Mitochondrial dicarboxylate carrier (slc25a10b), Danio rerio [Q7ZWA7]

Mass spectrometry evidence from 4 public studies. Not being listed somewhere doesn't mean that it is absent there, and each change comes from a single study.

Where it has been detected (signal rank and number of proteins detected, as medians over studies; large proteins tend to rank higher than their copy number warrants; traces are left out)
liver; no. 860 of 5200 (1 study)
gastrointestinal tract; no. 630 of 1700 (1 study)
sperm; no. 2600 of 4700 (1 study)
PAC2 cells; no. 4400 of 6400 (1 study)